UQCRC2 – Ubiquinol-cytochrome c reductase core protein 2, Canis lupus

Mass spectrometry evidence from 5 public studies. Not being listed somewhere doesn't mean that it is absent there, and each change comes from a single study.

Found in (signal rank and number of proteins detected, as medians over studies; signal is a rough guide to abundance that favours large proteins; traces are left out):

• mammary tumor — no. 310 of 2000 (1 study)
• MDCK cells (Canis lupus familiaris with Influenza A virus) — no. 310 of 1300 (1 study)
• SI-6 cells (Canis lupus familiaris with Influenza A virus) — no. 340 of 1300 (1 study)
• endothelial colony-forming cells — no. 1300 of 7200 (1 study)

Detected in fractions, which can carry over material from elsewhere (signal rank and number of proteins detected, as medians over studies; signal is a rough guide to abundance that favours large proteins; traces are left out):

• distal colon, mucus — no. 120 of 3600 (1 study)
• cecum, mucus — no. 130 of 2700 (1 study)
• proximal colon, mucus — no. 160 of 3200 (1 study)
• jejunum, mucus — no. 180 of 3500 (1 study)
• duodenum, mucus — no. 190 of 3300 (1 study)
• ileum, mucus — no. 220 of 3100 (1 study)

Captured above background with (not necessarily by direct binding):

• anti-GFP pull-downs from MDCK-C7 cells expressing tagged human claudins or GFP | claudin 14 pull-down vs GFP alone | 6.4× (n=4)
• anti-GFP pull-downs from MDCK-C7 cells expressing tagged human claudins or GFP | claudin 15 pull-down vs GFP alone | 3.8× (n=4)
• anti-GFP pull-downs from MDCK-C7 cells expressing tagged human claudins or GFP | claudin 18.2 pull-down vs GFP alone | 2.8× (n=4)
• anti-GFP pull-downs from MDCK-C7 cells expressing tagged human claudins or GFP | claudin 9 pull-down vs GFP alone | 2.3× (n=4)